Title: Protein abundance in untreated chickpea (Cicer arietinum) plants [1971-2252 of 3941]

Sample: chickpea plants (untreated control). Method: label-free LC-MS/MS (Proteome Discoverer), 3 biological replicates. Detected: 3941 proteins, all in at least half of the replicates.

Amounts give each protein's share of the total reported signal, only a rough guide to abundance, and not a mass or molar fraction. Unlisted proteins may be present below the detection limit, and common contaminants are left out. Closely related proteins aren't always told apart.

LOC101507103 ((1->3)-beta-glucan endohydrolase): 42 ppm; LOC101505260 (membrane-associated 30 kDa protein, chloroplastic isoform X1): 42 ppm; LOC101513714 (D-fructose-1,6-bisphosphate 1-phosphohydrolase): 42 ppm; LOC101504344 (YTH domain-containing protein ECT4-like isoform X1): 42 ppm; LOC101499511 (probable cinnamyl alcohol dehydrogenase 1): 42 ppm; LOC101511688 (beta-ureidopropionase): 42 ppm; LOC101514603 (18.5 kDa class I heat shock protein): 42 ppm; LOC101506662 (Peptide deformylase): 42 ppm; LOC101494104 (Superoxide dismutase): 42 ppm; LOC101505127 (thylakoid lumenal 19 kDa protein, chloroplastic): 41 ppm; LOC101510649 (Inositol-tetrakisphosphate 1-kinase): 41 ppm; LOC101489289 (protein arginine N-methyltransferase PRMT10): 41 ppm; LOC101494882 (Uncharacterized protein LOC101494882): 41 ppm; LOC101505309 (BEACH domain-containing protein C2 isoform X1): 41 ppm; LOC101499632 (Alpha-mannosidase): 41 ppm; ATPS1 (Sulfate adenylyltransferase): 41 ppm; LOC101508208 (oxalate--CoA ligase-like): 41 ppm; LOC101508713 (palmitoyl-protein thioesterase 1-like): 41 ppm; UGT708B1 (Glycosyltransferase): 41 ppm; LOC101503611 (Coatomer subunit alpha): 41 ppm; LOC101494838 (Plasma membrane ATPase): 41 ppm; LOC101507500 (S-methyl-5-thioribose kinase): 41 ppm; LOC101509802 (high mobility group B protein 1): 41 ppm; LOC101507129 (110 kDa U5 small nuclear ribonucleoprotein component CLO): 41 ppm; LOC101509831 (Phenylalanine ammonia-lyase): 41 ppm; LOC101495910 (basic 7S globulin): 41 ppm.
LOC101501420 (Beta-ketoacyl-[acyl-carrier-protein] synthase I): 40 ppm; LOC101514682 (Coatomer subunit delta): 40 ppm; LOC101497559 (pentatricopeptide repeat-containing protein At1g60770-like): 40 ppm; LOC101513232 (Aspartate carbamoyltransferase): 40 ppm; LOC101502683 (CSC1-like protein ERD4): 40 ppm; LOC101493914 (mitochondrial outer membrane protein porin 2): 40 ppm; LOC101508878 (mitochondrial import receptor subunit TOM20): 40 ppm; LOC101512744 (Alpha-galactosidase): 40 ppm; LOC101490161 (short-chain dehydrogenase TIC 32, chloroplastic-like): 40 ppm; LOC101509561 ((-)-isopiperitenol/(-)-carveol dehydrogenase, mitochondrial-like): 40 ppm; LOC101494451 (single-stranded DNA-binding protein WHY1, chloroplastic-like): 40 ppm; LOC101491549 (rhomboid-like protein 19): 40 ppm; LOC101498486 (Uridine kinase): 40 ppm; LOC101494227 (NADH dehydrogenase [ubiquinone] 1 alpha subcomplex subunit 2-like): 40 ppm; LOC101503243 (N-carbamoylputrescine amidase): 40 ppm; LOC101495118 (L-lactate dehydrogenase): 40 ppm; LOC101489955 (clathrin interactor EPSIN 1): 40 ppm; LOC101502490 (DNA helicase): 40 ppm; LOC101497179 (PITH domain-containing protein At3g04780): 40 ppm; LOC101492276 (chitinase-like protein 1): 40 ppm; LOC101506578 (COP9 signalosome complex subunit 1): 40 ppm; LOC101498283 (translocase of chloroplast 120, chloroplastic): 39 ppm; LOC101505248 (Large ribosomal subunit protein uL1c): 39 ppm; LOC101498645 (DNA topoisomerase I): 39 ppm; LOC101494618 (Malic enzyme): 39 ppm; LOC101511306 (Uncharacterized protein LOC101511306): 39 ppm.
LOC101504062 (Glutathione peroxidase): 39 ppm; LOC101500652 (GDSL esterase/lipase At1g33811): 39 ppm; LOC101513758 (Uncharacterized protein At1g32220, chloroplastic): 39 ppm; LOC101491289 (probable acylpyruvase FAHD1, mitochondrial): 39 ppm; LOC101509281 (inositol transporter 1-like): 39 ppm; LOC101490846 (DNA helicase): 39 ppm; LOC101490009 (exocyst complex component SEC10b): 39 ppm; LOC101515136 (signal recognition particle 43 kDa protein, chloroplastic): 39 ppm; LOC101509090 (protein DEK): 39 ppm; LOC101507530 (Serine/threonine-protein phosphatase): 39 ppm; LOC101505375 (NADPH-dependent aldehyde reductase 1, chloroplastic-like): 39 ppm; LOC101510525 (tobamovirus multiplication protein 2A): 39 ppm; LOC101492856 (40S ribosomal protein S24): 39 ppm; LOC101509210 (ATP:AMP phosphotransferase): 39 ppm; LOC101501039 (acyl-CoA-binding domain-containing protein 4 isoform X1): 39 ppm; LOC101496214 (ras-related protein RABC1-like): 39 ppm; LOC101497209 (UDP-N-acetylmuramoyl-L-alanyl-D-glutamate--2,6-diaminopimelate ligase MurE homolog, chloroplastic): 39 ppm; LOC101494431 (Fructose-bisphosphate aldolase): 39 ppm; LOC101508132 (ATP-dependent zinc metalloprotease FTSH 4, mitochondrial-like): 38 ppm; LOC101494159 (2-isopropylmalate synthase 2, chloroplastic-like): 38 ppm; LOC101490513 (Phospho-2-dehydro-3-deoxyheptonate aldolase): 38 ppm; LOC101494810 (Reticulon-like protein): 38 ppm; LOC101508633 (Pyrroline-5-carboxylate reductase): 38 ppm; LOC101513298 (pheophorbide a oxygenase, chloroplastic): 38 ppm; LOC101504856 (Transmembrane 9 superfamily member): 38 ppm; LOC101498438 (mitochondrial import inner membrane translocase subunit TIM10 isoform X1): 38 ppm.
UGT83G3 (UDP-glycosyltransferase): 38 ppm; LOC101504864 (DExH-box ATP-dependent RNA helicase DExH12): 38 ppm; LOC101488709 (alanine--glyoxylate aminotransferase 2 homolog 3, mitochondrial-like): 38 ppm; LOC101490358 (beta-glucosidase 44-like): 38 ppm; LOC101511475 (Beta-galactosidase): 38 ppm; LOC101501823 (Uncharacterized protein LOC101501823): 38 ppm; LOC101495532 (nuclear pore complex protein NUP98A isoform X1): 38 ppm; LOC101502201 (auxin transport protein BIG): 38 ppm; LOC101507872 (leucine-rich repeat receptor-like serine/threonine-protein kinase BAM1): 38 ppm; LOC101493567 (dnaJ protein homolog): 38 ppm; LOC101506355 (Uncharacterized protein LOC101506355): 38 ppm; LOC101507848 (aspartyl protease family protein At5g10770-like): 38 ppm; LOC101501964 (13-hydroxylupanine O-tigloyltransferase-like): 38 ppm; LOC101488975 (replication protein A 32 kDa subunit A): 38 ppm; LOC101494485 (protein DJ-1 homolog D): 38 ppm; LOC101493763 (Uncharacterized protein ycf23): 38 ppm; LOC101503000 (protein STRUBBELIG-RECEPTOR FAMILY 3-like isoform X1): 38 ppm; LOC101505392 (sulfite oxidase): 37 ppm; LOC101498563 (4a-hydroxytetrahydrobiopterin dehydratase): 37 ppm; LOC101510511 (Beta-ketoacyl-[acyl-carrier-protein] synthase III): 37 ppm; LOC101490379 (plant UBX domain-containing protein 10): 37 ppm; LOC101498989 (Isocitrate dehydrogenase): 37 ppm; UGT89D5 (UDP-glycosyltransferase): 37 ppm; LOC101506318 (21 kDa protein-like): 37 ppm; LOC101496460 (elongation factor 1-delta 2-like): 37 ppm; LOC101501437 (copper transport protein ATX1-like): 37 ppm.
LOC101492278 (protein NETWORKED 4B-like): 37 ppm; LOC101507960 (haloacid dehalogenase-like hydrolase domain-containing protein 3 isoform X1): 37 ppm; LOC101493468 (Signal recognition particle receptor subunit beta): 37 ppm; LOC101504840 (Uncharacterized protein LOC101504840): 37 ppm; LOC101497366 (probable inactive receptor kinase RLK902): 37 ppm; LOC101505446 (Glycosyltransferase): 37 ppm; LOC101490648 (outer envelope pore protein 16-2, chloroplastic-like isoform X2): 37 ppm; LOC101488597 (Biotin carboxyl carrier protein of acetyl-CoA carboxylase): 37 ppm; LOC101507008 (isoaspartyl peptidase/L-asparaginase): 37 ppm; LOC101493485 (Eukaryotic translation initiation factor 3 subunit H): 37 ppm; LOC101496526 (ubiquitin carboxyl-terminal hydrolase MINDY-3-like isoform X2): 37 ppm; LOC101497912 (proteasome adapter and scaffold protein ECM29): 37 ppm; LOC101493871 (Acyl-coenzyme A oxidase): 37 ppm; LOC101488988 (pentatricopeptide repeat-containing protein At3g02650, mitochondrial): 37 ppm; LOC101492360 (phosducin-like protein 3): 37 ppm; LOC101493589 (5-formyltetrahydrofolate cyclo-ligase): 37 ppm; LOC101489657 (2-oxoisovalerate dehydrogenase subunit beta 1, mitochondrial): 37 ppm; LOC101504779 (endoplasmic reticulum-Golgi intermediate compartment protein 3-like): 37 ppm; LOC101488496 (probable inactive shikimate kinase like 2, chloroplastic): 37 ppm; LOC101506538 (V-type proton ATPase subunit E-like): 36 ppm; LOC101509678 (Uncharacterized protein LOC101509678): 36 ppm; UGT87H2 (UDP-glycosyltransferase): 36 ppm; LOC101507012 (Uncharacterized protein LOC101507012): 36 ppm; LOC101494657 ((1->3)-beta-glucan endohydrolase): 36 ppm; LOC101491138 (protein transport protein SEC24-like isoform X1): 36 ppm; LOC101505604 (clathrin interactor EPSIN 3-like): 36 ppm.
LOC101507299 (probable glutathione S-transferase parA): 36 ppm; LOC101500558 (Uncharacterized protein LOC101500558): 36 ppm; LOC101488382 (probable prolyl 4-hydroxylase 10): 36 ppm; LOC101501423 (Uncharacterized protein LOC101501423): 36 ppm; LOC101510411 (protein THYLAKOID FORMATION1, chloroplastic-like): 36 ppm; LOC101508520 (strigolactone esterase D14): 36 ppm; LOC101507425 (Riboflavin kinase): 36 ppm; LOC101495584 (putative pyridoxamine 5'-phosphate oxidase family protein): 36 ppm; LOC101491693 (dicarboxylate transporter 2.1, chloroplastic): 36 ppm; LOC101510635 (caffeoylshikimate esterase): 36 ppm; LOC101493056 (cytochrome c-2): 36 ppm; LOC101493365 (CTP synthase): 36 ppm; LOC101508255 (60S ribosomal protein L3): 36 ppm; LOC101501761 (cysteine-rich receptor-like protein kinase 10 isoform X1): 36 ppm; LOC101490436 (translation initiation factor IF-2, chloroplastic): 36 ppm; LOC101494207 (3-ketoacyl-CoA thiolase 2, peroxisomal): 35 ppm; LOC101504867 (obtusifoliol 14-alpha demethylase): 35 ppm; LOC101495378 (putative clathrin assembly protein At5g35200): 35 ppm; LOC101510213 (50S ribosomal protein L3-2, chloroplastic): 35 ppm; UGT74K2 (UDP-glycosyltransferase): 35 ppm; LOC101511992 (LOW QUALITY PROTEIN: uncharacterized protein ycf39): 35 ppm; LOC101506476 (UDP-glucose 6-dehydrogenase): 35 ppm; LOC101503915 (receptor-like protein kinase FERONIA): 35 ppm; LOC101515426 (endoplasmic reticulum metallopeptidase 1 isoform X1): 35 ppm; LOC101502290 (glycine-rich RNA-binding protein 4, mitochondrial-like): 35 ppm; LOC101492781 (phosphoglycerate mutase-like protein 1 isoform X1): 35 ppm.
LOC101506927 (40S ribosomal protein S7): 35 ppm; LOC101503773 (Secretory carrier-associated membrane protein): 35 ppm; LOC101500894 (Peroxidase): 35 ppm; LOC101500215 (3-ketoacyl-CoA synthase): 35 ppm; LOC101490990 (Eukaryotic translation initiation factor 3 subunit G): 35 ppm; LOC101491904 (probable plastid-lipid-associated protein 4, chloroplastic isoform X1): 35 ppm; LOC101497967 (Endoplasmic reticulum transmembrane protein): 35 ppm; LOC101508977 (mediator of RNA polymerase II transcription subunit 36a-like): 35 ppm; LOC101510092 (plant intracellular Ras-group-related LRR protein 6): 35 ppm; LOC101507051 (omega-6 fatty acid desaturase, endoplasmic reticulum isozyme 2): 35 ppm; LOC101512948 (long chain acyl-CoA synthetase 9, chloroplastic-like): 34 ppm; LOC101500570 (heterogeneous nuclear ribonucleoprotein 1): 34 ppm; LOC101492564 (4-alpha-glucanotransferase): 34 ppm; UGT85H3 (Glycosyltransferase): 34 ppm; LOC101512347 (aldehyde dehydrogenase 22A1): 34 ppm; LOC101495756 (ethylene-insensitive protein 2): 34 ppm; LOC101489981 (NAD(P)H dehydrogenase (quinone)): 34 ppm; LOC101492204 (Protein CLP1 homolog): 34 ppm; LOC101501985 (CCR4-NOT transcription complex subunit 3 isoform X2): 34 ppm; LOC101496135 (Uncharacterized protein LOC101496135 isoform X2): 34 ppm; LOC101501628 (Calreticulin): 34 ppm; LOC101500262 (D-glycerate 3-kinase, chloroplastic isoform X1): 34 ppm; LOC105852198 (3-oxo-Delta(4,5)-steroid 5-beta-reductase-like): 34 ppm; LOC101510518 (thiol protease aleurain-like): 34 ppm; LOC101509201 (calcium-dependent protein kinase 1-like): 34 ppm; LOC101507899 (photosystem I reaction center subunit IV A, chloroplastic-like): 34 ppm.
LOC101513456 (ethanolamine-phosphate cytidylyltransferase): 34 ppm; LOC101509902 (ras-related protein RABA5b): 34 ppm; LOC101503096 (histone deacetylase HDT1-like): 34 ppm; LOC101488978 (ATP-dependent 6-phosphofructokinase): 34 ppm; LOC101507985 (sugar transport protein 13): 34 ppm; LOC101498706 (aspartyl protease family protein At5g10770-like): 34 ppm; LOC101503378 (aminopeptidase P2): 34 ppm; LOC101494045 (UDP-glucuronic acid decarboxylase 1): 33 ppm; LOC101502714 (dihydropyrimidinase): 33 ppm; LOC101503781 (dnaJ homolog subfamily C GRV2 isoform X1): 33 ppm; LOC101492180 (Clustered mitochondria protein homolog): 33 ppm; LOC101509601 (protein unc-50 homolog): 33 ppm; LOC101502115 (probable inactive serine/threonine-protein kinase scy1 isoform X1): 33 ppm; LOC101515091 (Annexin): 33 ppm; LOC101494709 (ATP-dependent (S)-NAD(P)H-hydrate dehydratase): 33 ppm; LOC101493266 (Uncharacterized oxidoreductase At4g09670-like): 33 ppm; LOC101500290 (ADP-ribosylation factor-like protein 8c): 33 ppm; LOC101493023 (Translation initiation factor IF-3): 33 ppm; LOC101506211 (26S proteasome non-ATPase regulatory subunit 12 homolog A-like): 33 ppm; LOC101492825 (Uncharacterized protein LOC101492825): 33 ppm; LOC101515563 (FACT complex subunit SSRP1): 33 ppm; LOC101497028 (probable galactinol--sucrose galactosyltransferase 1): 33 ppm; LOC101507255 (protein ASPARTIC PROTEASE IN GUARD CELL 1): 33 ppm; LOC101488561 (3-oxo-Delta(4,5)-steroid 5-beta-reductase-like): 33 ppm; LOC101490915 (transmembrane emp24 domain-containing protein p24delta9-like isoform X1): 33 ppm; LOC101514857 (Reticulon-like protein): 33 ppm.
LOC101496043 (5'-deoxynucleotidase): 33 ppm; LOC101496585 (36.4 kDa proline-rich protein): 33 ppm; LOC101493148 (probable signal peptidase complex subunit 2): 32 ppm; LOC101489708 (Uncharacterized protein LOC101489708): 32 ppm; LOC101504087 (UBP1-associated protein 2C-like isoform X2): 32 ppm; LOC101496915 (60S ribosomal protein L13-1-like): 32 ppm; LOC101490825 (Alpha-mannosidase): 32 ppm; LOC101496574 (polyadenylate-binding protein RBP47B'): 32 ppm; LOC101513791 (Uncharacterized protein LOC101513791): 32 ppm; LOC101505098 (protein IN CHLOROPLAST ATPASE BIOGENESIS, chloroplastic-like): 32 ppm; LOC101511142 (Alkaline/neutral invertase): 32 ppm; LOC101495225 (Mitochondrial pyruvate carrier): 32 ppm; LOC113786135 (50S ribosomal protein L22, chloroplastic): 32 ppm; LOC101500491 (Ubiquitinyl hydrolase 1): 32 ppm; LOC101495561 (triose phosphate/phosphate translocator, non-green plastid, chloroplastic): 32 ppm; LOC101507796 (Probable cytosolic iron-sulfur protein assembly protein CIAO1 homolog): 32 ppm; LOC101509799 (Mitochondrial fission 1 protein): 32 ppm; LOC101514659 (traB domain-containing protein-like): 32 ppm; LOC101493560 (alpha-1,2-Mannosidase): 32 ppm; LOC101515745 (dihydrofolate reductase-like): 32 ppm; LOC101505852 (Protein YIPF): 32 ppm; LOC101508997 (30S ribosomal protein S13, chloroplastic): 32 ppm; LOC101504858 (subtilisin-like protease SBT2.2): 32 ppm; LOC101496050 (regulator of nonsense transcripts 1 homolog): 32 ppm; LOC101514479 (cysteine desulfurase 1, chloroplastic): 32 ppm; LOC101496596 (Uroporphyrinogen decarboxylase): 32 ppm.
LOC101497800 (Uncharacterized protein LOC101497800): 32 ppm; LOC101488656 (tRNA (Cytosine(34)-C(5))-methyltransferase-like): 32 ppm; LOC101507750 (GTP-binding protein SAR1A-like): 32 ppm; LOC101505070 (Uncharacterized protein LOC101505070): 32 ppm; LOC101511013 (Golgi to ER traffic protein 4 homolog): 32 ppm; LOC101489255 (D-2-hydroxyglutarate dehydrogenase, mitochondrial): 31 ppm; LOC101497018 (importin-9): 31 ppm; LOC101511462 (scopoletin glucosyltransferase-like): 31 ppm; LOC101504575 (Ferroxidase): 31 ppm; LOC101511440 (Uncharacterized protein LOC101511440): 31 ppm; LOC101505052 (Phenylalanine--tRNA ligase): 31 ppm; LOC101507115 (berberine bridge enzyme-like 21): 31 ppm; LOC101491672 (DNA repair RAD52-like protein 1, mitochondrial): 31 ppm; LOC101509329 (WD-40 repeat-containing protein MSI3-like): 31 ppm; LOC101511758 (Conserved oligomeric Golgi complex subunit 1): 31 ppm; LOC101489613 (serine-threonine kinase receptor-associated protein-like): 31 ppm; LOC101515535 (Electron transfer flavoprotein subunit beta): 31 ppm; LOC101493344 (Uncharacterized protein At2g27730, mitochondrial): 31 ppm; LOC101489733 (Dihydroorotate dehydrogenase (quinone), mitochondrial): 31 ppm; LOC101497304 (lecithin-cholesterol acyltransferase-like 1): 31 ppm; LOC101496653 (4-(cytidine-5'-diphospho)-2-C-methyl-D-erythritol kinase): 30 ppm; LOC101504832 (Signal recognition particle subunit SRP72): 30 ppm; LOC101502001 (Uncharacterized protein LOC101502001 isoform X1): 30 ppm; LOC101513156 (Uncharacterized protein At2g38710): 30 ppm; LOC101510493 (protein P21-like isoform X1): 30 ppm; LOC101502075 (2-methylene-furan-3-one reductase-like): 30 ppm.
LOC101501609 (nucleotide exchange factor SIL1): 30 ppm; LOC101504513 (Glutathione peroxidase): 30 ppm; LOC101489991 (DNA-directed RNA polymerase subunit): 30 ppm; LOC101497966 (Nicastrin): 30 ppm; LOC101512529 (disease resistance protein RPS2-like isoform X1): 30 ppm; LOC101501132 (Uncharacterized protein ZK546.14): 30 ppm; LOC101488501 (peroxisomal membrane protein 11C): 30 ppm; LOC101500218 (GRIP and coiled-coil domain-containing protein 2 isoform X1): 30 ppm; LOC101498293 (rhodanese-like domain-containing protein 14, chloroplastic): 30 ppm; LOC101498651 (Phytochrome): 30 ppm; LOC101490506 (Beta-ketoacyl-[acyl-carrier-protein] synthase I): 30 ppm; LOC101511250 (Eukaryotic translation initiation factor 2A): 30 ppm; LOC101488776 (probable polygalacturonase): 30 ppm; LOC101490971 (DNA damage-repair/toleration protein DRT100): 30 ppm; LOC101498093 (DNA-directed RNA polymerases II, IV and V subunit 3-like): 30 ppm; LOC101504194 (Uncharacterized protein At5g49945): 30 ppm; LOC101500851 (5'-phosphoribosylglycinamide transformylase): 30 ppm; LOC101501199 (60S ribosomal protein L38-like): 30 ppm; LOC101511566 (Cation-transporting ATPase): 30 ppm; LOC101493624 (60S ribosomal protein L22-2-like): 30 ppm; LOC101498630 (ALBINO3-like protein 1, chloroplastic): 30 ppm; LOC101503179 (nifU-like protein 4, mitochondrial): 30 ppm.